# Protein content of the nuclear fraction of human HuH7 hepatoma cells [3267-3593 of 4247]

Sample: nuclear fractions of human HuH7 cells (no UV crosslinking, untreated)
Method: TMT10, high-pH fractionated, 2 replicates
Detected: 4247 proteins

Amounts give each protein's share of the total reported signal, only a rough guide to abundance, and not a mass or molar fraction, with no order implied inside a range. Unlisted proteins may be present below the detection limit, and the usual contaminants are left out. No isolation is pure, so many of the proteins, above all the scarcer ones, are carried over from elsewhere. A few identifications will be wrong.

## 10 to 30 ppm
ABCB6: usual location: cell membrane and mitochondrion
ABL1: usual location: cytoplasm and cytoskeleton
ACAT1: usual location: mitochondrion
AEBP2
AEN: usual location: nucleus and nucleolus
AFG2B: usual location: cytoplasm and cytoskeleton
AGFG2
AHCYL1: usual location: endoplasmic reticulum and cytoplasm
AIP
AJUBA: usual location: cytoplasm and cytoskeleton
ALDH7A1: usual location: cytoplasm and cytosol
ALG14: usual location: endoplasmic reticulum
ALKBH2: usual location: nucleus and nucleolus
ANGPTL3: usual location: secreted and cell projection
AP3M1: usual location: Golgi and cytoplasmic vesicle membrane
ARB2A: usual location: nucleus and cytoplasm
ARHGAP42
ARHGDIA
ARHGEF17
ARHGEF26: usual location: cell projection and ruffle
ARL8B: usual location: late endosome membrane and lysosome
ARMC1: usual location: cytoplasm and mitochondrion
ARNT: usual location: nucleus
ARRB1: usual location: cytoplasm and nucleus
ASGR2: usual location: membrane
ATF4: usual location: nucleus and cytoplasm
ATF7-NPFF
ATP6V0A2: usual location: cell membrane and endosome membrane
ATRIP: usual location: nucleus
B4GALT4: usual location: Golgi and secreted
BAP1: usual location: cytoplasm and nucleus
BCL7A
BET1L
BIN1: usual location: nucleus and cytoplasm
BRAP
BRAT1: usual location: nucleus and cytoplasm
BRF2: usual location: nucleus
BRI3BP: usual location: mitochondrion
C14orf93: usual location: secreted
C1D
C8orf33
CAPZA2
CASKIN2: usual location: cytoplasm
CAT: usual location: peroxisome
CBR4: usual location: mitochondrion
CCDC106
CCDC138
CCDC174
CCNB2
CCNB3: usual location: nucleus
CCNL2: usual location: nucleus and nucleoplasm
CCNQ
CD14: usual location: cell membrane and secreted
CENPM
CENPW: usual location: nucleus and chromosome
CEP57
CERS2
CFDP1: usual location: chromosome and centromere
CISD2: usual location: endoplasmic reticulum and mitochondrion
CLIC1: usual location: nucleus and cytoplasm
CLU: usual location: secreted and cytoplasm
CNOT7: usual location: nucleus and cytoplasm
CNTROB: usual location: cytoplasm and cytoskeleton
COMT: usual location: cytoplasm and cell membrane
COPS6
COX15: usual location: mitochondrion
COX5A
COX5B: usual location: mitochondrion
CSK: usual location: cytoplasm and cell membrane
CTBP2: usual location: nucleus and synapse
CTDNEP1
CYR61
CYTH1: usual location: cell membrane and cytoplasm
CYTH2
DCTN2
DIXDC1: usual location: cell junction and focal adhesion
DNAJB4: usual location: cytoplasm and cell membrane
DUSP9: usual location: cytoplasm
EAF2
EGFR: usual location: cell membrane and endoplasmic reticulum
EIF4E: usual location: cytoplasm and p-body
ERCC6L: usual location: chromosome and centromere
ESS2: usual location: nucleus
EXOC8: usual location: cytoplasm and perinuclear region
EXOG: usual location: mitochondrion
EXOSC9: usual location: cytoplasm and nucleus
F5H5P2 – 2-oxoisovalerate dehydrogenase subunit alpha
FAM50B
FAM76A
FBXL6
FBXO5: usual location: nucleus and cytoplasm
FRA10AC1: usual location: nucleus
GATA4
GATAD1: usual location: nucleus
GIMAP8: usual location: endoplasmic reticulum and Golgi
GINS1: usual location: nucleus and chromosome
GINS4: usual location: nucleus and chromosome
GNAI1: usual location: nucleus and cytoplasm
GNPAT: usual location: peroxisome
GOLM1: usual location: Golgi
GORAB: usual location: cytoplasm and Golgi
GPI
GPRIN1: usual location: cell membrane and cell projection
GREB1: usual location: membrane
GRK6
GSR
GTPBP10: usual location: nucleus and nucleolus
GTPBP2
H3BMM5 – Vacuolar protein sorting-associated protein 33A
HAUS5: usual location: cytoplasm and cytoskeleton
HAUS8: usual location: cytoplasm and cytoskeleton
HDHD5
HIPK1
HMGN4: usual location: nucleus
HNF1A: usual location: nucleus
HOMER1: usual location: cytoplasm and postsynaptic density
HSF1
HSF2: usual location: cytoplasm and nucleus
HSPA12A: usual location: cytoplasm and nucleus
HSPA2: usual location: cytoplasm and cytoskeleton
IREB2: usual location: cytoplasm
ISL2: usual location: nucleus
IST1: usual location: cytoplasmic vesicle and cytoplasm
JAG1: usual location: membrane and cell membrane
JMJD6
JRKL: usual location: nucleus
KCTD18
KDM6B: usual location: nucleus
KEAP1: usual location: cytoplasm and nucleus
KIAA1958
KIF13B: usual location: cytoplasm and cytoskeleton
KIF1C: usual location: cytoplasm and cytoskeleton
KIF7: usual location: cell projection and cilium
KLF13
KLF16: usual location: nucleus
KPNA3: usual location: cytoplasm and nucleus
LAMA4: usual location: secreted and extracellular space
LAP3: usual location: cytoplasm
LDB1: usual location: nucleus
LETMD1
LIN7A
LLGL2
LRCH3: usual location: cytoplasm
LRMP
MAEA
MAGEB2
MAN2A2: usual location: Golgi
MANF
MARS2: usual location: mitochondrion
MARVELD2
MAT2A
MED18: usual location: nucleus
MEF2D: usual location: nucleus
MIA2
MIA3: usual location: endoplasmic reticulum
MIGA1: usual location: mitochondrion
MLF2: usual location: cytoplasm and nucleus
MLYCD: usual location: cytoplasm and mitochondrion
MND1: usual location: nucleus
MOSPD1: usual location: endoplasmic reticulum and Golgi
MPZL1: usual location: membrane
MRPL21: usual location: mitochondrion
MRPL39: usual location: mitochondrion
MRPL58: usual location: mitochondrion
MRPS12: usual location: mitochondrion
MRPS31: usual location: mitochondrion
MRPS35: usual location: mitochondrion
MSANTD2
MSN: usual location: cell membrane and cytoplasm
MT-CO2: usual location: mitochondrion
MTARC2: usual location: mitochondrion and peroxisome
MTIF2: usual location: mitochondrion
MTM1
MTO1
MTTP
MTX1: usual location: membrane and mitochondrion
MTX3: usual location: mitochondrion
MUS81
MVD
MYO1E: usual location: cytoplasm and cytoskeleton
NAP1L1
NBAS: usual location: cytoplasm and endoplasmic reticulum
NDUFA12: usual location: mitochondrion
NDUFA4: usual location: mitochondrion
NDUFAF1: usual location: mitochondrion
NDUFB8: usual location: mitochondrion
NECAP1: usual location: cytoplasmic vesicle and clathrin-coated vesicle membrane
NEK6: usual location: cytoplasm and nucleus
NEMF
NET1: usual location: cytoplasm and nucleus
NFIX
NHSL3
NIPSNAP1
NOA1: usual location: mitochondrion
NOB1: usual location: nucleus
NOS1AP: usual location: cell projection and filopodium
NQO1
NRP1
NSDHL
NSMCE3: usual location: cytoplasm and nucleus
NUCB1: usual location: Golgi and cytoplasm
OFD1: usual location: cytoplasm and cytoskeleton
PCGF2
PDE3B: usual location: membrane
PEG10
PHAX: usual location: nucleus and nucleoplasm
PHC1: usual location: nucleus
PHF1: usual location: nucleus and cytoplasm
PLD2: usual location: cell membrane
POC5
POGLUT1: usual location: endoplasmic reticulum
POM121: usual location: nucleus and nuclear pore complex
PPARG
PPIA: usual location: cytoplasm and secreted
PPP1R13L: usual location: cytoplasm and nucleus
PPP2R5E: usual location: cytoplasm
PRDX3: usual location: mitochondrion and cytoplasm
PRKAR1A
PRKRA: usual location: cytoplasm and perinuclear region
PROS1
PRXL2A: usual location: cytoplasm and secreted
PSMA5: usual location: cytoplasm and nucleus
PSMC3IP: usual location: nucleus
PTPRF: usual location: membrane
PTRH2
PURA: usual location: nucleus
PYGB
QSOX2
RAD54L
RBM4B: usual location: nucleus and nucleolus
RECQL4: usual location: cytoplasm and nucleus
RERE: usual location: nucleus
REV1: usual location: nucleus
REV3L: usual location: nucleus
RFX7
RHOT2: usual location: mitochondrion
RHOU: usual location: cell membrane and Golgi
RMDN2
RNF10: usual location: cytoplasm and nucleus
RNF113A: usual location: nucleus
RPA3
RPP30: usual location: nucleus and nucleolus
RPP38: usual location: nucleus and nucleolus
RPS6KB2: usual location: cytoplasm and nucleus
SAP30BP
SARDH: usual location: mitochondrion
SASS6: usual location: cytoplasm and cytoskeleton
SEC23A
SEC23IP: usual location: cytoplasmic vesicle and copii-coated vesicle membrane
SEMA4C: usual location: postsynaptic density membrane and cytoplasmic vesicle
SEPT8
SH3BGRL2: usual location: nucleus
SH3BP4: usual location: membrane and clathrin-coated pit
SH3PXD2A
SHLD3: usual location: chromosome
SLC12A2: usual location: basolateral cell membrane
SLC25A20: usual location: mitochondrion
SLC25A4: usual location: mitochondrion and membrane
SLC26A6
SLC30A9: usual location: mitochondrion and nucleus
SLC39A14
SLC43A2: usual location: cell membrane and basolateral cell membrane
SLC4A2
SMG9
SNRNP35: usual location: nucleus
SNX18: usual location: endomembrane system and endosome membrane
SOX9: usual location: nucleus
SPCS3: usual location: endoplasmic reticulum
SRC: usual location: cell membrane and mitochondrion
SRCIN1
SSR1
ST7
STAT1
STBD1: usual location: preautophagosomal structure membrane and endoplasmic reticulum
STK24
STX7: usual location: early endosome membrane
STXBP3: usual location: cytoplasm and cytosol
SUCO
SYNJ1
SYT7: usual location: cell membrane and presynaptic cell membrane
TADA2B: usual location: nucleus
TARBP1
TBC1D10B: usual location: cytoplasm and cell membrane
TBC1D24
TDP2: usual location: nucleus and pml body
TFDP1: usual location: nucleus and cytoplasm
TFPT
TGM2: usual location: cytoplasm and cytosol
TIMM44
TLE1: usual location: nucleus
TMEM30A: usual location: membrane and cell membrane
TMUB1
TNRC6A: usual location: cytoplasm and p-body
TPT1
TRAF4
TRIB1
TRIM35: usual location: cytoplasm and nucleus
TSN
TSPYL2: usual location: nucleus and cytoplasm
TXNL1: usual location: cytoplasm and nucleus
UQCRC1: usual location: mitochondrion
UXS1: usual location: Golgi
VAPB: usual location: endoplasmic reticulum
VPS13A: usual location: mitochondrion and endoplasmic reticulum
VPS54: usual location: Golgi and membrane
WDR13: usual location: nucleus
WDR77: usual location: nucleus and cytoplasm
XPO7
XRCC4: usual location: nucleus and chromosome
YJU2: usual location: nucleus
YWHAQ: usual location: cytoplasm
ZDHHC18: usual location: Golgi
ZMPSTE24: usual location: endoplasmic reticulum and nucleus
ZMYM6: usual location: nucleus
ZNF12: usual location: nucleus
ZNF124: usual location: nucleus
ZNF253: usual location: nucleus
ZNF260: usual location: nucleus
ZNF274: usual location: cytoplasm and nucleus
ZNF362: usual location: nucleus
ZNF526: usual location: nucleus
ZNF557: usual location: nucleus
ZNF579: usual location: nucleus
ZNF675: usual location: nucleus
ZNF746: usual location: cytoplasm and nucleus
ZNF92: usual location: nucleus
ZNHIT1: usual location: nucleus